rimK, Probable alpha-L-glutamate ligase, Pseudomonas aeruginosa [Q9HTZ2]

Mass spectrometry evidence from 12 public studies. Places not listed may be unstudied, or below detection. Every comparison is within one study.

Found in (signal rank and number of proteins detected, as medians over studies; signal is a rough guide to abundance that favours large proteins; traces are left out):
  cultured cells  #1400 of 2800 (11 studies, middle half 1300 to 1600)
  cultured cells (Pseudomonas aeruginosa with Pseudomonas phage phiKZ)  #2000 of 3300 (1 study)

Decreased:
  nutrient-replete growth vs 48 h nitrogen starvation [Pseudomonas aeruginosa UCBPP-PA14 cells in MOPS minimal medium]: 2.3x (n=4)

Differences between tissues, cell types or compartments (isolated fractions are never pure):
  polyphosphate granule-enriched pellet vs whole cell lysate [Pseudomonas aeruginosa UCBPP-PA14 cells grown in minimal medium]: quantified only in Granule pellet (n=2)